**Proteome of Streptomyces coelicolor M1152 carrying the Streptomyces longispororuber polycyclopropane pathway (1 to 196 of 1769)**

Streptomyces coelicolor M1152 was engineered to express a polycyclopropanated fatty acid pathway whose components all come from Streptomyces longispororuber. These are an iterative polyketide synthase, a radical SAM cyclopropanase, a ketoreductase and a thioesterase. Such pathways add several cyclopropane rings along a fatty acid chain. The cells were grown in R5 medium.

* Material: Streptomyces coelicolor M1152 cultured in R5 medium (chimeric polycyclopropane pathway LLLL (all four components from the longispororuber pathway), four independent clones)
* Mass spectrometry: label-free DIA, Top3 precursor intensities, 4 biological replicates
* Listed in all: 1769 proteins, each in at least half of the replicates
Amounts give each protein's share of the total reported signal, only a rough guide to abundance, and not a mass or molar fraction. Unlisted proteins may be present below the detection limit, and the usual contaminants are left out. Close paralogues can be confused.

| Gene | Protein id | Protein name | Share (%) |
| --- | --- | --- | --- |
| groL2 | IIAFDEEAR2 | 60 kDa chaperonin 2 | 3.1 |
| tuf1 | VNETVDIIGIK2 | Elongation factor Tu-1 | 2 |
| groL1 | LEDAISATR2 | 60 kDa chaperonin 1 | 1.2 |
| GCM10018785_30960 | LPSAPVPWPR2 | Polyketide synthase | 1.2 |
| atpA | TALAVDTIINQR2 | ATP synthase subunit alpha | 1.2 |
| SCO4277 | ILNQAGGAEIAR2 | Putative tellurium resistance protein | 1.1 |
| SCO3967 | QITEVVTK2 | Conserved hypothetical membrane protein | 0.99 |
| SCO0492 | IFEPVLAR2 | Putative peptide synthetase | 0.96 |
| rpoC | FPVGTIPPR2 | DNA-directed RNA polymerase subunit beta' | 0.95 |
| groS | VAIKPLEDR2 | 10 kDa chaperonin | 0.73 |
| SCO5113 | HLPDNVLETPDDK2 | BldKB, putative ABC transport system lipoprotein | 0.72 |
| SCO1998 | VIDIDLER2 | 30S ribosomal protein S1 | 0.67 |
| rpoB | AAEELGIDLSR2 | DNA-directed RNA polymerase subunit beta | 0.67 |
| SCO7000 | TFEIPTTGTVR2 | Isocitrate dehydrogenase | 0.63 |
| dnaK | TEVESAVAELK2 | Chaperone protein DnaK | 0.62 |
| rpoA | LIVDVETK2 | DNA-directed RNA polymerase subunit alpha | 0.6 |
| rpsB | AAGEPLAAWER2 | 30S ribosomal protein S2 | 0.59 |
| tig | GAVLEEAVNDALPK2 | Trigger factor | 0.58 |
| atpD | TISMQPTDGLIR2 | ATP synthase subunit beta | 0.54 |
| pnp | TLAAEVEAIPR2 | Polyribonucleotide nucleotidyltransferase | 0.53 |
| SCO1480 | GLGSNQIASLER2 | Uncharacterized protein | 0.53 |
| gap | AAAENIIPTTTGAAK2 | Glyceraldehyde-3-phosphate dehydrogenase | 0.52 |
| SCO5281 | DAGAAPEGPELVTLR2 | Putative 2-oxoglutarate dehydrogenase | 0.51 |
| SCO2999 | QITADLLR2 | Uncharacterized protein | 0.5 |
| SCO2591 | LVGAGDFTGDGR2 | Putative secreted protein | 0.49 |
| SCO5520 | AAELLSGPWR2 | Delta-1-pyrroline-5-carboxylate dehydrogenase | 0.49 |
| SCO5477 | ANLDNPVSGYIR2 | Putative oligopeptide-binding lipoprotein | 0.49 |
| ahcY | HSLIDGINR2 | Adenosylhomocysteinase | 0.49 |
| SCO3373 | AIDLIDEAGSR2 | Putative Clp-family ATP-binding protease | 0.48 |
| fusA | VEANVGKPQVAYR3 | Elongation factor G 1 | 0.48 |
| SCO4142 | ATVENATAAIGAAK2 | Phosphate-binding protein PstS | 0.46 |
| infB | SASSTIEAPVVR2 | Translation initiation factor IF-2 | 0.44 |
| SCO2736 | GYPIEQLAER2 | Citrate synthase | 0.43 |
| sodF1 | GANDTLEQLAEAR2 | Superoxide dismutase | 0.41 |
| SCO2180 | TLPGLEIDGNR2 | Dihydrolipoyl dehydrogenase | 0.39 |
| GCM10018785_30970 | QALEEGR2 | Radical SAM core domain-containing protein | 0.38 |
| sucC1 | VVSGDVIALDGK2 | Succinyl-CoA ligase | 0.38 |
| metK | AYADIANLVR2 | S-adenosylmethionine synthase | 0.38 |
| clpB | NNPVLIGEPGVGK2 | Chaperone protein ClpB | 0.36 |
| SCO2116 | VLAGGEYVVAEAR2 | Putative secreted protein | 0.36 |
| tsf | VLEEAGVSLK2 | Elongation factor Ts | 0.35 |
| ppc | LPEISPR2 | Phosphoenolpyruvate carboxylase | 0.35 |
| SCO0494 | VDLVDVDR2 | Putative iron-siderophore binding lipoprotein | 0.35 |
| tri1 | IDIEGLADR2 | Tricorn protease homolog 1 | 0.34 |
| rplL | DLVDGAPK2 | 50S ribosomal protein L7/L12 | 0.34 |
| SCO6451 | SELDAVENVR2 | Putative substrate binding protein | 0.33 |
| rplD | STVDILSPAGEK2 | 50S ribosomal protein L4 | 0.33 |
| eno1 | PSIDVVVAR2 | Enolase 1 | 0.33 |
| SCO5838 | LAAEGLTDAER2 | Putative protease | 0.33 |
| SCO5178 | LLQGIGEPLVGR2 | Putative sulfurylase | 0.32 |
| SCO1849 | EWDAEAVPGLVR2 | Cobalamin biosynthesis protein | 0.31 |
| SCO1773 | LVTNELVSR2 | Alanine dehydrogenase | 0.31 |
| SCO2643 | DNVWEFEPTPR2 | Aminopeptidase N | 0.3 |
| rpsD | TGEALVIELER2 | 30S ribosomal protein S4 | 0.3 |
| rplW | VTGVNTINR2 | 50S ribosomal protein L23 | 0.3 |
| SCO0498 | FFEQQPR2 | Putative peptide monooxygenase | 0.3 |
| SCO5999 | STLQVGDESYEIFR2 | Aconitate hydratase | 0.29 |
| SCO2780 | QLTQPLQR2 | Putative secreted protein | 0.29 |
| SCO2181 | AAAPAPAAAPAAPAAK2 | Putative dihydrolipoamide succinyltransferase | 0.29 |
| rplE | TLSLALPR2 | 50S ribosomal protein L5 | 0.28 |
| rplF | VGEVAANIR2 | 50S ribosomal protein L6 | 0.28 |
| SCO2018 | ESLSGLPDPLTR2 | Putative aminopeptidase | 0.28 |
| SCO1935 | SFEVSDEVIEHTR3 | Transketolase | 0.28 |
| SCO0499 | NRPDDDELFER3 | Methionyl-tRNA formyltransferase | 0.28 |
| SCO4164 | LLAPAHLPQEQSQR3 | Sulfurtransferase | 0.28 |
| rpsM | VSGVDIPR2 | 30S ribosomal protein S13 | 0.28 |
| SCO5169 | LAYVEIGESAPR2 | Putative ATP-binding protein | 0.27 |
| tal2 | GVTVEEAIR2 | Transaldolase 2 | 0.27 |
| mdh | IASGQLLGADVPVK2 | Malate dehydrogenase | 0.27 |
| SCO2008 | VFVIDDK2 | Putative branched chain amino acid binding protein | 0.27 |
| rplA | LYAPLEAVR2 | 50S ribosomal protein L1 | 0.27 |
| SCO1388 | VALPVTTTR2 | Putative mannose-1-phosphate guanyltransferase | 0.26 |
| hup1 | NPQTGEPIQIPAGYSVK2 | DNA-binding protein HU 1 | 0.26 |
| SCO5423 | GINLPGAAVNVPALSEK2 | Pyruvate kinase | 0.25 |
| rho | LETDPGVLTTR2 | Transcription termination factor Rho | 0.25 |
| rpsE | IQGTIPHPIQGEK3 | 30S ribosomal protein S5 | 0.25 |
| SCO5515 | VVAYDPYVQPAR2 | Probable D-3-phosphoglycerate dehydrogenase | 0.24 |
| dnaN | DDTLPVLTGVR2 | DNA polymerase III subunit beta | 0.24 |
| atpF | FLDELDDK2 | ATP synthase subunit b | 0.23 |
| rpsJ | LDLPAGVDIEIK2 | 30S ribosomal protein S10 | 0.23 |
| secA | LGGNPEDLAEAELR2 | Protein translocase subunit SecA | 0.23 |
| ftsH | GVLLYGPPGTGK2 | ATP-dependent zinc metalloprotease FtsH | 0.23 |
| gpmA | DAGLLPDVVHTSVQK2 | 2,3-bisphosphoglycerate-dependent phosphoglycerate mutase | 0.23 |
| rpsL | TPALEGSPQR2 | 30S ribosomal protein S12 | 0.23 |
| atpH | LDNVEDELFR2 | ATP synthase subunit delta | 0.23 |
| rspG | VGGATYQVPIEVKPGR3 | 30S ribosomal protein S7 | 0.22 |
| SCO4293 | IEAGPANIWR2 | Putative threonine synthase | 0.22 |
| rpsQ | TVVVAVEDR2 | 30S ribosomal protein S17 | 0.22 |
| SCO4199 | LGETAQDLALR2 | Uncharacterized protein | 0.22 |
| ilvD | ISDADILR2 | Dihydroxy-acid dehydratase | 0.22 |
| SCO1623 | PVGQALAEAVR2 | Uncharacterized protein | 0.22 |
| pepA | DAGFDPEALR2 | Probable cytosol aminopeptidase | 0.22 |
| SCO0546 | VIELAPAPNLDPALR2 | Pyruvate carboxylase | 0.21 |
| SCO2625 | LVDVGAALAAR2 | UPF0256 protein SCO2625 | 0.21 |
| rplR | AAGVEAVVFDR2 | 50S ribosomal protein L18 | 0.21 |
| pheT | LVNPLSDEEPALR2 | Phenylalanine--tRNA ligase beta subunit | 0.2 |
| SCO4228 | LVGSAIGR2 | Phosphate-specific transport system accessory protein PhoU | 0.2 |
| SCO1965 | HLVSDDGSVR2 | Putative export associated protein | 0.2 |
| guaB | SSVGIDVVGGNVATR2 | Inosine-5'-monophosphate dehydrogenase | 0.2 |
| SCO2368 | VVNQAGEAEIAR2 | Uncharacterized protein | 0.2 |
| SCO4645 | VTVEQLEAAR2 | Aspartate aminotransferase | 0.19 |
| rplB | VAHIEYDPNR3 | 50S ribosomal protein L2 | 0.19 |
| rplC | AGPNVVTQVR2 | 50S ribosomal protein L3 | 0.19 |
| atpG | AAEQLTER2 | ATP synthase gamma chain | 0.19 |
| acsA | ILPVSELPK2 | Acetyl-coenzyme A synthetase | 0.19 |
| rplI | IELGSPIK2 | 50S ribosomal protein L9 | 0.19 |
| katG | LDPIYGPISR2 | Catalase-peroxidase | 0.19 |
| ftsZ | VIGVGGGGVNAINR2 | Cell division protein FtsZ | 0.19 |
| SCO5396 | ELAESSAQQVR2 | Putative cellulose-binding protein | 0.19 |
| rpsC | LGITTDFK2 | 30S ribosomal protein S3 | 0.19 |
| SCO1924 | NLVLTDGAR2 | Uncharacterized protein | 0.19 |
| rpsI | VLELDNR2 | 30S ribosomal protein S9 | 0.18 |
| SCO5837 | VLEVTAEEVQEVAK2 | Zinc protease | 0.18 |
| SCO4856 | LPDITEFAR2 | Putative succinate dehydrogenase flavoprotein subunit | 0.18 |
| alaS | LLGESSIGSGVR2 | Alanine--tRNA ligase | 0.18 |
| proS | WQEYGPELFR2 | Proline--tRNA ligase | 0.18 |
| SCO2677 | LGNVVVEVNNLSK2 | Putative ABC transpoter ATP-binding protein | 0.18 |
| pepPI | VLELGLQR2 | Xaa-Pro aminopeptidase 1 | 0.18 |
| gyrA | AVVEVEEIQNR2 | DNA gyrase subunit A | 0.18 |
| ilvC1 | VLAEIQDGTFAK2 | Ketol-acid reductoisomerase 1 | 0.17 |
| leuB | VLSAVLPQDVK2 | 3-isopropylmalate dehydrogenase | 0.17 |
| pafA | VGATDLVLR2 | Pup--protein ligase | 0.17 |
| rplJ | AAAVAELTDK2 | 50S ribosomal protein L10 | 0.17 |
| clpP2 | VLIHQPYSETGR3 | ATP-dependent Clp protease proteolytic subunit 2 | 0.17 |
| SCO3899 | SPPVQYFDDEAR2 | Uncharacterized protein | 0.17 |
| rplX | VLVEGVNR2 | 50S ribosomal protein L24 | 0.17 |
| uvrA | VLELPEGSR2 | UvrABC system protein A | 0.17 |
| SCO3610 | TLLGGTPEEVPER2 | Putative peptide hydrolase | 0.17 |
| SCO4881 | VASASLTDDELLR2 | Putative polysaccharide biosynthesis related protein | 0.17 |
| rplQ | QVLQVITDK2 | 50S ribosomal protein L17 | 0.16 |
| SCO1922 | VVSEGVNR2 | Putative ABC transporter ATP-binding subunit | 0.16 |
| arc | PGDALLLEPR2 | Proteasome-associated ATPase | 0.16 |
| glyA | PAEISPESTAYR2 | Serine hydroxymethyltransferase | 0.16 |
| SCO3196 | TVPPAAAQGPGGGADPSSR2 | Putative fructose-specific permease | 0.16 |
| SCO7510 | FADENFQLK2 | Peptidyl-prolyl cis-trans isomerase | 0.16 |
| folD | TAQILDGK2 | Bifunctional protein FolD | 0.16 |
| SCO3197 | IALDTSGPALLR2 | Putative 1-phosphofructokinase | 0.16 |
| rplT | ALPSDVNAPK2 | 50S ribosomal protein L20 | 0.15 |
| prcB | VEGAQLSLEGK2 | Proteasome subunit beta | 0.15 |
| csd | IIGPTTAEER2 | Probable cysteine desulfurase | 0.15 |
| rplM | HSGYPGGLR2 | 50S ribosomal protein L13 | 0.15 |
| SCO3822 | QLLEEVR2 | Uncharacterized protein | 0.15 |
| SCO2003 | LADVGAADLLR2 | DNA polymerase I | 0.15 |
| SCO3615 | VTVVGVPDKPGEAAAIFR3 | Aspartokinase | 0.15 |
| SCO2726 | AVSFVGSTPIAR2 | Methylmalonic acid semialdehyde dehydrogenase | 0.15 |
| frr | VTFPELTEER2 | Ribosome-recycling factor | 0.15 |
| SCO4253 | VAIIDPPPNQNAR2 | Uncharacterized protein | 0.15 |
| SCO2635 | IEGLDVDQELR2 | Putative aminopeptidase | 0.15 |
| SCO5776 | FDQPGLGQK2 | Glutamate binding protein | 0.15 |
| SCO2270 | ADKDVITVDGIAATVTDAGAK3 | Putative membrane protein | 0.15 |
| glyQS | VAVLPLSR2 | Glycine--tRNA ligase | 0.15 |
| SCO3198 | LDFEPDLAER2 | Putative deoR-family transcriptional regulator | 0.14 |
| rplS | SHLLDSVDAASLR2 | 50S ribosomal protein L19 | 0.14 |
| valS | LYDDELIYR2 | Valine--tRNA ligase | 0.14 |
| recA | VVEVYGPESSGK2 | Protein RecA | 0.14 |
| SCO4873 | TNLALAGPAGAAAR2 | Uncharacterized protein | 0.14 |
| glnA | AEISLELER2 | Glutamine synthetase | 0.14 |
| SCO5204 | LPTSTTVDGPK2 | UPF0182 protein SCO5204 | 0.13 |
| ectD | LTTDPAIR2 | Ectoine dioxygenase | 0.13 |
| pgk | TIDELLSEGVAGK2 | Phosphoglycerate kinase | 0.13 |
| SCO1511 | EALVAEAEELAR2 | Uncharacterized protein | 0.13 |
| SCO1839 | YDAGASIR2 | Putative transcriptional regulator | 0.13 |
| SCO3571 | ALLDLSR2 | Putative transcriptional regulator | 0.13 |
| SCO4809 | AGTSVDFDGNEVPVFGTVK2 | Succinyl-CoA ligase | 0.13 |
| SCO2785 | LIEGDPVLK2 | Uncharacterized protein | 0.13 |
| rplO | AENNPLK2 | 50S ribosomal protein L15 | 0.13 |
| SCO2599 | NNLEAAEEIVR2 | Uncharacterized protein | 0.13 |
| SCO2911 | LFADLETR2 | Uncharacterized protein | 0.13 |
| SCO0682 | RIESELEV2 | Uncharacterized protein | 0.13 |
| SCO5444 | LGDLAPEDVEVQAVSGR2 | Alpha-1,4 glucan phosphorylase | 0.13 |
| htpG | LIGTIANSGTAK2 | Chaperone protein HtpG | 0.13 |
| rpsO | QIITEFGTK2 | 30S ribosomal protein S15 | 0.13 |
| SCO1630 | LADSISVIGGGR2 | Putative integral membrane protein | 0.13 |
| SCO6265 | LAAELAPTGK2 | Gamma-butyrolactone binding protein | 0.12 |
| SCO4509 | FEQIDDELAK2 | Uncharacterized protein | 0.12 |
| SCO1489 | LVLDLER2 | Putative DNA-binding protein | 0.12 |
| purL | PVAVVDPLR2 | Phosphoribosylformylglycinamidine synthase subunit PurL | 0.12 |
| aspS | ALPVPDVSGQPR2 | Aspartate--tRNA ligase | 0.12 |
| SCO3542 | PWSPLEGLR2 | dTMP kinase | 0.12 |
| SCO0705 | VLAEDYGIR2 | Uncharacterized protein | 0.12 |
| topA | AGDASDPSSLVAR2 | DNA topoisomerase 1 | 0.12 |
| SCO4614 | AQVQGEELR2 | UPF0234 protein SCO4614 | 0.12 |
| SCO6009 | VGLLLPENQTAR2 | Solute-binding protein | 0.12 |
| rplY | DIALPSGVK2 | 50S ribosomal protein L25 | 0.12 |
| GCM10018785_30980 | ELAELGVR2 | Beta-ketoacyl-ACP reductase | 0.12 |
| SCO1806 | SLIAVIGPSGSGK2 | Putative ABC transporter ATP-binding protein | 0.11 |
| SCO1903 | LIDAASGEELVR2 | Putative transport associated protein | 0.11 |
| trxB | LGLPNEDALSGR2 | Thioredoxin reductase | 0.11 |
| qcrA | DLGPLPGTK2 | Ubiquinol-cytochrome c reductase iron-sulfur subunit | 0.11 |
| SCO6160 | VVVELPGVQDPK2 | Putative SecDF protein-export membrane protein | 0.11 |
| SCO3607 | QQDILAEQEK2 | Putative secreted protein | 0.11 |
| SCO6267 | FEELGLEAAR2 | Uncharacterized protein | 0.11 |
| SCO5836 | TANDEPLVTEAGAK2 | DNA topoisomerase (ATP-hydrolyzing) | 0.11 |
| SCO3659 | AAIEFDR2 | Uncharacterized protein | 0.11 |
| pstB | IFSNPSVQATEDYISGR2 | Phosphate import ATP-binding protein PstB | 0.11 |
| SCO3835 | EVTNPEFPDAVVR2 | Putative dehydrogenase | 0.11 |

The foreign polyketide synthase ranks among the most abundant proteins, at a level similar to chaperonin 1 and ATP synthase alpha. The accompanying radical SAM cyclopropanase is detected at a lower level. Host tellurium-resistance and BldKB peptide-transport proteins are also prominent near the top.